Title: Cavia porcellus HPX, Hemopexin

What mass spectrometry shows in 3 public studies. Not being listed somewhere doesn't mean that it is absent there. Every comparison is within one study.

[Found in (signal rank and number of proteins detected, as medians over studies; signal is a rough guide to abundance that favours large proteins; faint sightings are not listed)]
- sclera; #250 of 6100 (1 study)
- choroid; #480 of 6700 (1 study)
- cochlea; #450 of 1300 (1 study)
- retina; #2000 of 6600 (1 study)

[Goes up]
- aortic constriction plus isoproterenol heart failure vs sham control [left ventricle free wall of guinea pig hearts]: 1.5× (n=4)